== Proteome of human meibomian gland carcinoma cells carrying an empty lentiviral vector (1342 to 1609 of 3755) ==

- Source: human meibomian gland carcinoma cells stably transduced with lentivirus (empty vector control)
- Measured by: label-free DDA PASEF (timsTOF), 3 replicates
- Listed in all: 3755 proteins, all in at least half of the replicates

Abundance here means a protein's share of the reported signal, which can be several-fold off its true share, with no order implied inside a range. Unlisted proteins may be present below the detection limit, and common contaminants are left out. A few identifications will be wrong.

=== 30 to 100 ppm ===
ACAT2 (Acetyl-CoA acetyltransferase, cytosolic); ACP1 (Low molecular weight phosphotyrosine protein phosphatase); AHCYL1 (S-adenosylhomocysteine hydrolase-like protein 1); AIFM1 (Apoptosis-inducing factor 1, mitochondrial); AKR7A2 (Aflatoxin B1 aldehyde reductase member 2); ALDH16A1 (Aldehyde dehydrogenase family 16 member A1); ANKRD13A (Ankyrin repeat domain-containing protein 13A); ANO10 (Anoctamin-10); AP3S1 (AP-3 complex subunit sigma-1); ARHGAP29 (Rho GTPase-activating protein 29); ARHGEF1 (Rho guanine nucleotide exchange factor 1); ARHGEF2 (Rho guanine nucleotide exchange factor 2); ARL6IP1 (ADP-ribosylation factor-like protein 6-interacting protein 1).
ARL8B (ADP-ribosylation factor-like protein 8B); ARMCX3 (Armadillo repeat-containing X-linked protein 3); ARPC5L (Actin-related protein 2/3 complex subunit 5-like protein); ATP13A1 (Endoplasmic reticulum transmembrane helix translocase); ATP6V0D1 (V-type proton ATPase subunit d 1); BAX (Apoptosis regulator BAX); BCAP29 (B-cell receptor-associated protein 29); BCAT1 (Branched-chain-amino-acid aminotransferase, cytosolic); BTF3L4 (Transcription factor BTF3 homolog 4); C11orf68 (UPF0696 protein C11orf68); CARM1 (Histone-arginine methyltransferase CARM1); CAV2 (Caveolin-2); CAVIN2 (Caveolae-associated protein 2).
CCDC50 (Coiled-coil domain-containing protein 50); CCDC6 (Coiled-coil domain-containing protein 6); CCN2 (CCN family member 2); CDC5L (Cell division cycle 5-like protein); CDK1 (Cyclin-dependent kinase 1); CDK5RAP3 (CDK5 regulatory subunit-associated protein 3); CIAO1 (Probable cytosolic iron-sulfur protein assembly protein CIAO1); CLTA (Clathrin light chain A); CLTB (Clathrin light chain B); COPZ1 (Coatomer subunit zeta-1); COPZ2 (Coatomer subunit zeta-2); COX5A (Cytochrome c oxidase subunit 5A, mitochondrial); COX6B1 (Cytochrome c oxidase subunit 6B1).
CPNE1 (Copine-1); CPPED1 (Serine/threonine-protein phosphatase CPPED1); CPQ (Carboxypeptidase Q); CPSF6 (Cleavage and polyadenylation specificity factor subunit 6); CRAT (Carnitine O-acetyltransferase); CRK (Adapter molecule crk); CSNK2A2 (Casein kinase II subunit alpha'); CSNK2B (Casein kinase II subunit beta); CSTF2 (Cleavage stimulation factor subunit 2); CUL1 (Cullin-1); CYRIB (CYFIP-related Rac1 interactor B); CZIB (CXXC motif containing zinc binding protein); DAD1 (Dolichyl-diphosphooligosaccharide--protein glycosyltransferase subunit DAD1).
DAP (Death-associated protein 1); DAZAP1 (DAZ-associated protein 1); DDX39A (ATP-dependent RNA helicase DDX39A); DDX42 (ATP-dependent RNA helicase DDX42); DDX46 (Probable ATP-dependent RNA helicase DDX46); DFFA (DNA fragmentation factor subunit alpha); DIAPH1 (Protein diaphanous homolog 1); DIS3 (Exosome complex exonuclease RRP44); DKC1 (H/ACA ribonucleoprotein complex subunit DKC1); DLAT (Dihydrolipoyllysine-residue acetyltransferase component of pyruvate dehydrogenase complex, mitochondrial); DNAJB4 (DnaJ homolog subfamily B member 4); DNAJC3 (DnaJ homolog subfamily C member 3); DNAJC5 (DnaJ homolog subfamily C member 5).
DOHH (Deoxyhypusine hydroxylase); DPP9 (Dipeptidyl peptidase 9); DTYMK (Thymidylate kinase); DUT (Deoxyuridine 5'-triphosphate nucleotidohydrolase, mitochondrial); DYNLT3 (Dynein light chain Tctex-type 3); EBP (3-beta-hydroxysteroid-Delta(8),Delta(7)-isomerase); ECE1 (Endothelin-converting enzyme 1); EHD3 (EH domain-containing protein 3); EIF2B3 (Translation initiation factor eIF2B subunit gamma); EIF4B (Eukaryotic translation initiation factor 4B); EIF4G3 (Eukaryotic translation initiation factor 4 gamma 3); ELAVL1 (ELAV-like protein 1); ELP1 (Elongator complex protein 1).
EMP3 (Epithelial membrane protein 3); ENSA (Alpha-endosulfine); EPS15 (Epidermal growth factor receptor substrate 15); ERAP1 (Endoplasmic reticulum aminopeptidase 1); ERC1 (ELKS/Rab6-interacting/CAST family member 1); FAHD1 (Oxaloacetate tautomerase FAHD1, mitochondrial); FAHD2A (Oxaloacetate tautomerase FAHD2A, mitochondrial); FAM98B (Protein FAM98B); FDPS (Farnesyl pyrophosphate synthase); FLOT2 (Flotillin-2); FUS (RNA-binding protein FUS); GBA1 (Lysosomal acid glucosylceramidase); GLOD4 (Glyoxalase domain-containing protein 4).
GNB2 (Guanine nucleotide-binding protein G(I)/G(S)/G(T) subunit beta-2); GOPC (Golgi-associated PDZ and coiled-coil motif-containing protein); GRPEL1 (GrpE protein homolog 1, mitochondrial); GSR (Glutathione reductase, mitochondrial); GSS (Glutathione synthetase); H1-2 (Histone H1.2); H2AC21 (Histone H2A type 2-B); HADH (Hydroxyacyl-coenzyme A dehydrogenase, mitochondrial); HDAC2 (Histone deacetylase 2); HECTD1 (E3 ubiquitin-protein ligase HECTD1); HEXA (Beta-hexosaminidase subunit alpha); HPRT1 (Hypoxanthine-guanine phosphoribosyltransferase); HSPA1L (Heat shock 70 kDa protein 1-like).
HSPE1 (10 kDa heat shock protein, mitochondrial); IAH1 (Isoamyl acetate-hydrolyzing esterase 1 homolog); IDH3A (Isocitrate dehydrogenase [NAD] subunit alpha, mitochondrial); IDH3B (Isocitrate dehydrogenase [NAD] subunit beta, mitochondrial); IDH3G (Isocitrate dehydrogenase [NAD] subunit gamma, mitochondrial); IFIT5 (Interferon-induced protein with tetratricopeptide repeats 5); IGF2BP3 (Insulin-like growth factor 2 mRNA-binding protein 3); IGFBP3 (Insulin-like growth factor-binding protein 3); INPPL1 (Phosphatidylinositol 3,4,5-trisphosphate 5-phosphatase 2); IPO9 (Importin-9); ITPA (Inosine triphosphate pyrophosphatase); ITPR3 (Inositol 1,4,5-trisphosphate-gated calcium channel ITPR3); JCAD (Junctional cadherin 5-associated protein).
JPT1 (Jupiter microtubule associated homolog 1); KGD4 (Alpha-ketoglutarate dehydrogenase component 4); KPNA3 (Importin subunit alpha-4); LACTB (Serine beta-lactamase-like protein LACTB, mitochondrial); LNPEP (Leucyl-cystinyl aminopeptidase); LRRFIP2 (Leucine-rich repeat flightless-interacting protein 2); LUZP1 (Leucine zipper protein 1); MAN2A1 (Alpha-mannosidase 2); MAP1LC3B2 (Microtubule-associated protein 1 light chain 3 beta 2); MAP1S (Microtubule-associated protein 1S); MAP7D1 (MAP7 domain-containing protein 1); MAPK14 (Mitogen-activated protein kinase 14); MAT2B (Methionine adenosyltransferase 2 subunit beta).
MCM2 (DNA replication licensing factor MCM2); MCM5 (DNA replication licensing factor MCM5); MCM7 (DNA replication licensing factor MCM7); METAP2 (Methionine aminopeptidase 2); MLEC (Malectin); MPHOSPH10 (U3 small nucleolar ribonucleoprotein protein MPP10); MRPS9 (Small ribosomal subunit protein uS9m); MSRA (Mitochondrial peptide methionine sulfoxide reductase); MTA2 (Metastasis-associated protein MTA2); MTAP (S-methyl-5'-thioadenosine phosphorylase); MX2 (Interferon-induced GTP-binding protein Mx2); MXRA7 (Matrix-remodeling-associated protein 7); MYCBP (c-Myc-binding protein).
MYO9A (Unconventional myosin-IXa); NAA10 (N-alpha-acetyltransferase 10); NASP (Nuclear autoantigenic sperm protein); NDUFA5 (NADH dehydrogenase [ubiquinone] 1 alpha subcomplex subunit 5); NDUFA6 (NADH dehydrogenase [ubiquinone] 1 alpha subcomplex subunit 6); NDUFS3 (NADH dehydrogenase [ubiquinone] iron-sulfur protein 3, mitochondrial); NDUFS8 (NADH dehydrogenase [ubiquinone] iron-sulfur protein 8, mitochondrial); NDUFV1 (NADH dehydrogenase [ubiquinone] flavoprotein 1, mitochondrial); NEDD8 (Ubiquitin-like protein NEDD8); NEK7 (Serine/threonine-protein kinase Nek7); NENF (Neudesin); NIPSNAP1 (Protein NipSnap homolog 1); NRBP1 (Nuclear receptor-binding protein).
NSDHL (Sterol-4-alpha-carboxylate 3-dehydrogenase, decarboxylating); NUDCD1 (NudC domain-containing protein 1); NUDT5 (ADP-sugar pyrophosphatase); NUP155 (Nuclear pore complex protein Nup155); PACSIN3 (Protein kinase C and casein kinase substrate in neurons protein 3); PAFAH1B2 (Platelet-activating factor acetylhydrolase IB subunit alpha2); PARP14 (Protein mono-ADP-ribosyltransferase PARP14); PAWR (PRKC apoptosis WT1 regulator protein); PBDC1 (Protein PBDC1); PCNP (PEST proteolytic signal-containing nuclear protein); PCYT1A (Choline-phosphate cytidylyltransferase A); PDCD4 (Programmed cell death protein 4); PDCD5 (Programmed cell death protein 5).
PHLDB1 (Pleckstrin homology-like domain family B member 1); PICALM (Phosphatidylinositol-binding clathrin assembly protein); PIP4K2A (Phosphatidylinositol 5-phosphate 4-kinase type-2 alpha); PMPCA (Mitochondrial-processing peptidase subunit alpha); PNPO (Pyridoxine-5'-phosphate oxidase); PON2 (Serum paraoxonase/arylesterase 2); PPA2 (Inorganic pyrophosphatase 2, mitochondrial); PPFIA1 (Liprin-alpha-1); PPME1 (Protein phosphatase methylesterase 1); PPP2R5D (Serine/threonine-protein phosphatase 2A 56 kDa regulatory subunit delta isoform); PPP5C (Serine/threonine-protein phosphatase 5); PRKAA1 (5'-AMP-activated protein kinase catalytic subunit alpha-1); PRKAR2A (cAMP-dependent protein kinase type II-alpha regulatory subunit).
PRKRA (Interferon-inducible double-stranded RNA-dependent protein kinase activator A); PSMB5 (Proteasome subunit beta type-5); PSMD8 (26S proteasome non-ATPase regulatory subunit 8); PSMF1 (Proteasome inhibitor PI31 subunit); PSPH (Phosphoserine phosphatase); PTGS1 (Prostaglandin G/H synthase 1); PTK7 (Inactive tyrosine-protein kinase 7); PTMA (Prothymosin alpha); PTMS (Parathymosin); PXDN (Peroxidasin homolog); RAB11FIP5 (Rab11 family-interacting protein 5); RAB34 (Ras-related protein Rab-34); RABGAP1 (Rab GTPase-activating protein 1).
RAD50 (DNA repair protein RAD50); RAE1 (mRNA export factor RAE1); RAPH1 (Ras-associated and pleckstrin homology domains-containing protein 1); RASA1 (Ras GTPase-activating protein 1); RBM3 (RNA-binding protein 3); RBMS1 (RNA-binding motif, single-stranded-interacting protein 1); RCC2 (Protein RCC2); RFTN1 (Raftlin); RPA1 (Replication protein A 70 kDa DNA-binding subunit); RPL22 (Large ribosomal subunit protein eL22); RPS5 (Small ribosomal subunit protein uS7); SAR1B (Small COPII coat GTPase SAR1B); SARNP (SAP domain-containing ribonucleoprotein).
SDCBP (Syntenin-1); SDF2 (Stromal cell-derived factor 2); SDHB (Succinate dehydrogenase [ubiquinone] iron-sulfur subunit, mitochondrial); SEC11A (Signal peptidase complex catalytic subunit SEC11A); SETD7 (Histone-lysine N-methyltransferase SETD7); SF1 (Splicing factor 1); SF3A3 (Splicing factor 3A subunit 3); SFXN1 (Sideroflexin-1); SLC16A1 (Monocarboxylate transporter 1); SLC25A11 (Mitochondrial 2-oxoglutarate/malate carrier protein); SLC25A24 (Mitochondrial adenyl nucleotide antiporter SLC25A24); SLC25A6 (ADP/ATP translocase 3); SLIRP (SRA stem-loop-interacting RNA-binding protein, mitochondrial).
SMC3 (Structural maintenance of chromosomes protein 3); SNRPA (U1 small nuclear ribonucleoprotein A); SNRPGP15 (Putative small nuclear ribonucleoprotein G-like protein 15); SNU13 (NHP2-like protein 1); SORBS3 (Vinexin); SSR1 (Translocon-associated protein subunit alpha); SSR3 (Translocon-associated protein subunit gamma); SSR4 (Translocon-associated protein subunit delta); STK24 (Serine/threonine-protein kinase 24); STOML2 (Stomatin-like protein 2, mitochondrial); SUCLG2 (Succinate--CoA ligase [GDP-forming] subunit beta, mitochondrial); SUN2 (SUN domain-containing protein 2); TAPBP (Tapasin).
TARDBP (TAR DNA-binding protein 43); TBC1D23 (TBC1 domain family member 23); TBK1 (Serine/threonine-protein kinase TBK1); TBL2 (Transducin beta-like protein 2); THOP1 (Thimet oligopeptidase); TIAL1 (Nucleolysin TIAR); TMEM165 (Putative divalent cation/proton antiporter TMEM165); TMEM205 (Transmembrane protein 205); TMX3 (Protein disulfide-isomerase TMX3); TOM1 (Target of Myb1 membrane trafficking protein); TOR1AIP2 (Torsin-1A-interacting protein 2); TPP1 (Tripeptidyl-peptidase 1); TSG101 (Tumor susceptibility gene 101 protein).
TST (Thiosulfate sulfurtransferase); TUBG1 (Tubulin gamma-1 chain); TXLNA (Alpha-taxilin); TXN2 (Thioredoxin, mitochondrial); UBE2K (Ubiquitin-conjugating enzyme E2 K); UBE2Z (Ubiquitin-conjugating enzyme E2 Z); UBTF (Nucleolar transcription factor 1); UBXN4 (UBX domain-containing protein 4); USP15 (Ubiquitin carboxyl-terminal hydrolase 15); WASHC2A (WASH complex subunit 2A); WDR12 (Ribosome biogenesis protein WDR12); WDR77 (Methylosome protein WDR77); WFS1 (Wolframin).
WNK1 (Serine/threonine-protein kinase WNK1); XPNPEP1 (Xaa-Pro aminopeptidase 1); XPO7 (Exportin-7); XRN2 (5'-3' exoribonuclease 2); YBX1 (Y-box-binding protein 1); YLPM1 (YLP motif-containing protein 1); YTHDF3 (YTH domain-containing family protein 3); ZRANB2 (Zinc finger Ran-binding domain-containing protein 2).